## YGR054W (Eukaryotic translation initiation factor 2A) in Saccharomyces cerevisiae

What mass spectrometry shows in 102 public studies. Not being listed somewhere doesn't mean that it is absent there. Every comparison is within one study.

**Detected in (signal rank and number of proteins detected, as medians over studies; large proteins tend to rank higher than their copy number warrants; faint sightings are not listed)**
cultured cells: no. 640 of 3000 (86 studies, middle half 500 to 810)
meiotic cells: no. 810 of 2600 (1 study)
colonies: no. 1200 of 2500 (1 study)

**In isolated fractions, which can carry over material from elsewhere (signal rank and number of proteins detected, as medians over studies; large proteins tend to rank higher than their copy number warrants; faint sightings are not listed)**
cultured cells, crude membranes: no. 67 of 3500 (1 study)
cultured cells, 78,000 g pellet: no. 210 of 2800 (1 study)
cultured cells, polysome fraction F4: no. 130 of 810 (1 study)
cultured cells, polysome fraction F2 (disomes): no. 160 of 920 (1 study)
cultured cells, polysome fraction F3: no. 150 of 840 (1 study)
cultured cells, size-exclusion fraction 6 (high molecular weight): no. 140 of 580 (1 study)
cultured cells, size-exclusion fraction 5 (high molecular weight): no. 140 of 610 (1 study)
cultured cells, 24,000 g pellet: no. 390 of 3400 (1 study)
cultured cells, heavy polysome fraction F5: no. 180 of 680 (1 study)
cultured cells, monosome fraction F1: no. 220 of 1000 (1 study)
cultured cells, soluble fraction: no. 450 of 2700 (3 studies, 340 to 490)
cultured cells, cytosol: no. 480 of 2600 (1 study)
cultured cells, insoluble fraction: no. 580 of 3000 (2 studies, 380 to 780)
cultured cells, 12,000 g pellet: no. 640 of 3600 (1 study)
cultured cells, chromatin: no. 740 of 4300 (2 studies, 490 to 990)
cultured cells, 1,000 g pellet: no. 750 of 3900 (1 study)
cultured cells, mitochondria: no. 780 of 3000 (1 study)
cultured cells, 3,000 g pellet: no. 910 of 3900 (1 study)
cultured cells, 6,000 g pellet: no. 980 of 4000 (1 study)
cultured cells, nucleus: no. 940 of 3400 (1 study)

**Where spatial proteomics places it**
cytosol: yeast cells

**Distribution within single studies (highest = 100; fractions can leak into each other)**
fractions of cultured cells: crude membranes 100, whole 54, ER membranes, Rtn1 immunoisolation 32, carbonate-washed membranes 14
fractions of cultured cells: 30 kDa filter retentate 100, 100 kDa filter retentate 41, 50 kDa filter retentate 38
fractions of cultured cells: 78,000 g pellet 100, 24,000 g pellet 38, cytosol 32, 1,000 g pellet 27, down to 6,000 g pellet 19

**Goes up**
0.45 mM H2O2 (15 min) vs untreated, monosome fraction, in sucrose gradient fractions of formaldehyde-crosslinked cytoplasmic extracts from Saccharomyces cerevisiae BY4741 cells: 3.5x (n=4)
10 mM 3-AT (15 min) vs untreated, monosome fraction, in sucrose gradient fractions of formaldehyde-crosslinked cytoplasmic extracts from Saccharomyces cerevisiae BY4741 cells: 3.1x (n=4)

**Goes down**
nitrogen limitation (C/N 50) vs carbon limitation, in Saccharomyces cerevisiae chemostat cultures at dilution rate 0.2 per hour: 1.4x (n=2)

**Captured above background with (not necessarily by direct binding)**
HA-PUB1 WT pull-down vs background control pull-down, in anti-HA pull-downs from Saccharomyces cerevisiae cell lysates: 3.8x (n=5)
UV-crosslinked photoreactive cholesterol pull-down vs non-crosslinked control, in cytosol fraction of Saccharomyces cerevisiae enriched for sterol-binding proteins, captured with photoreactive clickable cholesterol: 2.3x (n=4)
Dhh1-TAP pull-down vs total extract, in TAP-tag purifications from Saccharomyces cerevisiae cells vs total protein extract of Saccharomyces cerevisiae cells: 10x (n=3)
eIF2A-TAP pull-down vs total lysate input, in Saccharomyces cerevisiae eIF2A-TAP strain with catalytic-dead Xrn1 (D206A), grown in YPGlu medium: 30x (n=6)
Prp43-TAP pull-down vs untagged control pull-down, in TAP pull-downs from Saccharomyces cerevisiae BY4741 cells grown in YPD: 13x (n=4)

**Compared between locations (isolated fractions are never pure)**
pellet vs supernatant fraction, unstressed, in high-speed sedimentation fractions of cross-linked lysate of Saccharomyces cerevisiae cells expressing Myc-tagged Tpk3: 1.8x lower (n=3)
Elo3-isolated ER membranes vs whole cell lysate, in Saccharomyces cerevisiae cells expressing Elo3 bait grown in SCD complete medium: 4x lower (n=3)
Rtn1-isolated ER membranes vs whole cell lysate, in Saccharomyces cerevisiae cells expressing Rtn1 bait grown in SCD complete medium: 3.1x lower (n=3)

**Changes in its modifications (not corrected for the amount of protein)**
S473 phosphorylation (P53235): 8 days of starvation vs exponential growth, both untreated, in Saccharomyces cerevisiae cells grown in SD medium: quantified only in day 8 untreated (n=3)
S542 phosphorylation (P53235): nitrogen starvation vs exponential growth, wild type, in Saccharomyces cerevisiae wild-type cells grown in synthetic dextrose complete medium: 1.9x higher (n=6)
S560 phosphorylation (P53235): starvation vs exponential growth, in Saccharomyces cerevisiae BY4741 cells: 2.2x higher (n=2)
S564 phosphorylation (P53235): 8 days of starvation vs exponential growth, both untreated, in Saccharomyces cerevisiae cells grown in SD medium: 2.9x lower (n=3)
S564 phosphorylation (P53235): nitrogen starvation vs exponential growth, wild type, in Saccharomyces cerevisiae wild-type cells grown in synthetic dextrose complete medium: 1.5x higher (n=6)
T563 phosphorylation (P53235): nitrogen starvation vs exponential growth, wild type, in Saccharomyces cerevisiae wild-type cells grown in synthetic dextrose complete medium: 1.6x higher (n=6)